# MED2 (Mediator of RNA polymerase II transcription subunit 2), Saccharomyces cerevisiae

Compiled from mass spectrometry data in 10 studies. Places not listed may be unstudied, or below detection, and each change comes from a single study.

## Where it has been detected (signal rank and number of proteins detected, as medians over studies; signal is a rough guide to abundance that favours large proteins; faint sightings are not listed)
cultured cells  rank 2300 of 3700 (7 studies, 1800 to 2900)

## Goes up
nitrogen limitation (C/N 30) vs carbon limitation, in Saccharomyces cerevisiae chemostat cultures at dilution rate 0.2 per hour: 2.1-fold (n=2)
nitrogen limitation (C/N 50) vs carbon limitation, in Saccharomyces cerevisiae chemostat cultures at dilution rate 0.2 per hour: 2.8-fold (n=2)
2 h recovery vs YPE growth, wild type, in Saccharomyces cerevisiae cells: 1.6-fold (n=3)

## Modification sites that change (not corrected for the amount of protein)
S6 phosphorylation (Q12124): 8 days of starvation vs exponential growth, both untreated, in Saccharomyces cerevisiae cells grown in SD medium: 6.3-fold lower (n=3)